# I79_008168, Endophilin-A2, Cricetulus griseus [G3HCF8]

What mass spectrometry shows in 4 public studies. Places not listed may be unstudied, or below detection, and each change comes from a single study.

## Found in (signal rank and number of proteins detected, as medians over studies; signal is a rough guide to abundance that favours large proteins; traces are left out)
CHO-K1 cells	#1100 of 4400 (3 studies, 460 to 1100)
CHO-K1GS cells	#1200 of 4700 (1 study)

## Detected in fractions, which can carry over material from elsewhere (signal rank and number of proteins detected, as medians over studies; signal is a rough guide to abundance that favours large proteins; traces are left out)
CHO cells, subcellular fractions pooled	#730 of 4600 (1 study)